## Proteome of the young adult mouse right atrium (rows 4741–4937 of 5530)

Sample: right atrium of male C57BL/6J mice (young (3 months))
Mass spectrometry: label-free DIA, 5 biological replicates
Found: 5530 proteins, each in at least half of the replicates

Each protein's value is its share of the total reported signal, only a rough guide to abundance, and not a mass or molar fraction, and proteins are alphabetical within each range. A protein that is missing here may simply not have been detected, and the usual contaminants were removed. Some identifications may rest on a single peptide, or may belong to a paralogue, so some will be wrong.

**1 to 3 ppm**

Acvr1
Adap2
Adcy9
Agtpbp1
Aldh1a7
Arhgef40
Arl5a
Ascc3
Atg5
Atp11c
Atp2c1
Atp5mc1
Atp6v0a2
B4galt7
Baiap2
Bcar1
Bcl7c
Bles03
C2cd2
C8g
Cactin
Casp12
Ccdc102a
Ccdc25
Ccdc85c
Ccz1
Cd34
Cdc42ep4
Clip4
Clp1
Cnksr3
Cog2
Coil
Cops7b
Cox10
Crp
Cttnbp2nl
Cxxc1
Ddx41
Dennd6a
Dmxl2
Dnmbp
Dock5
Dop1b
Dvl1
Efr3b
Eif4e3
Eloa
Emg1
Etv6
Exosc10
Ext2
F9
Fbxo4
Fbxw8
Fgd4
Frzb
Fstl1
Fuom
Fxn
Gatd1
Gdap1
Gdpd5
Gimap8
H2-Q10
Hdac3
Heatr5b
Hip1r
Hps6
Ints6
Itch
Itpr2
Itprip
Iws1
Jcad
Kiaa1671
Kif16b
Kif3a
Kif3b
Klhl31
Maea
Map3k4
Mcf2l
Mcm6
Med1
Mknk1
Mlkl
Mocs2
Mras
Mrpl50
Msi1
Mta1
Mta3
Mtus1
Naa20
Nacc1
Nbn
Ncf1
Ncoa3
Neo1
Nf1
Nfatc1
Nmd3
Npr1
Nsdhl
Nsmaf
Ntpcr
Orc4
Osbpl5
Ovca2
P2ry1
Papola
Pde4dip
Phax
Phkg2
Pi4kb
Pip4p1
Pkd2
Pld1
Plekhg5
Pnpla6
Pogz
Polr2g
Polr2h
Pomgnt1
Ppm1h
Ppm1j
Ppp1r8
Ppp6r3
Prmt9
Prune1
Ptprg
Pwp2
Pycard
Rbm7
Reep1
Retsat
Rfc1
Rfc5
Rgs3
Rictor
Ripk1
Ror1
rp9
Rpp30
Rprd2
Rrp1
Rsrp1
Ryr3
S100a6
Sap130
Scarf2
Sh3pxd2a
Sh3pxd2b
Shank3
Sipa1l2
Slc25a45
Slc29a2
Slc39a13
Slc4a2
Slc4a4
Snx7
Soat1
Sos2
Sp110
Spats2l
Spns2
Stn1
Ston2
Stt3b
Sv2c
Tango6
Tapbpl
Tgfbrap1
Th
Tmem176b
Trdn
Tyw5
Ube2r2
Usp46
Vav3
Vcam1
Vps18
Vps28
Vps37b
Vps4b
Vps8
Vrk3
Wdfy2
Wdfy4
Wdr20
Wdr24
Wdr33
Wdr47
Wwox
Xpnpep2
Znf638